Small molecules in culture extracts of soil Pseudomonas fluorescens isolates

Several soil bacteria from Wisconsin, each assigned to Pseudomonas fluorescens, were grown in small liquid cultures. Their cultures were extracted into methanol by solid-phase extraction and analysed by LC-MS/MS. Compounds were named by spectral library matching. Because the runs come from different isolates rather than repeats of one culture, strain-to-strain variation is included.

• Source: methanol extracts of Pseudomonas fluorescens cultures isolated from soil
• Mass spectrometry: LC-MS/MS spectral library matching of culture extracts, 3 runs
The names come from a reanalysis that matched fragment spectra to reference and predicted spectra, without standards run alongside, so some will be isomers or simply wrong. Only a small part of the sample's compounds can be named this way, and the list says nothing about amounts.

• cyclo(Tyr-Pro) | seen in 3 of 3 runs
• Lumichrome | seen in 3 of 3 runs
• Phe-C4:0 | seen in 2 of 3 runs

Cyclo(Tyr-Pro) and lumichrome were matched in every isolate; lumichrome derives from riboflavin and can also form in the medium. N-butanoyl phenylalanine (Phe-C4:0) is a short-chain N-acyl amino acid assigned by library match.